**TARDBP (TAR DNA-binding protein 43) in Sus scrofa**

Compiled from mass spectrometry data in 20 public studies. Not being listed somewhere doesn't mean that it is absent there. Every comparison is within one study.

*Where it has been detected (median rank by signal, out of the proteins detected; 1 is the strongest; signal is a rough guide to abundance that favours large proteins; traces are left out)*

- pancreatic ductal organoids  #650 of 8300 (1 study)
- proximal colon  #450 of 3500 (1 study)
- cecum  #540 of 3500 (1 study)
- endometrium  #880 of 5100 (1 study)
- granulosa cells  #760 of 3700 (2 studies, 490 to 1000)
- peripheral blood mononuclear cells  #680 of 2800 (1 study)
- ileum  #740 of 3300 (1 study)
- duodenum  #860 of 3500 (1 study)
- distal colon  #890 of 3200 (1 study)
- IPEC-J2 cells  #710 of 2000 (1 study)
- IPEC-J2 cells (Sus scrofa with Salmonella enterica)  #770 of 2100 (1 study)
- jejunum  #1000 of 3500 (1 study)
- lung lower lobe  #1000 of 3200 (1 study)
- liver  #1400 of 5600 (1 study)
- airway leukocytes  #950 of 2400 (1 study)
- lung  #1300 of 4200 (2 studies, 810 to 1800)
- lung  #1400 of 4600 (1 study)
- breast  #940 of 2200 (1 study)
- lung upper lobe  #1100 of 2900 (1 study)
- anterior pituitary cells  #1800 of 6400 (1 study)
- pancreas  #1800 of 6500 (2 studies, 1100 to 2500)
- glomerulus  #870 of 1400 (1 study)
- stomach fundus  #1200 of 2400 (1 study)
- longissimus dorsi muscle  #1800 of 5100 (1 study)
- artery  #1200 of 2100 (1 study)
- kidney  #1500 of 3300 (1 study)
- cerebral cortex  #1800 of 4600 (1 study)
- stomach pylorus  #2000 of 3000 (1 study)
- caudate nucleus  #3100 of 5100 (1 study)